## Pseudomonas aeruginosa PA14_13350 (Immunity protein 52 domain-containing protein)

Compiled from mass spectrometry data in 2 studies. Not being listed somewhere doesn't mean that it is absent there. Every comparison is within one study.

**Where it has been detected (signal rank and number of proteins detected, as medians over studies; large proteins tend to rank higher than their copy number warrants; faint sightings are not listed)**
* pellicle biofilm — rank 650 of 1800 (1 study)

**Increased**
* Pseudomonas aeruginosa PA14 liquid cultures | 6 h vs 1 h of growth | 1.8× (n=4)
* Pseudomonas aeruginosa PA14 liquid cultures | 10 h vs 1 h of growth | 1.8× (n=4)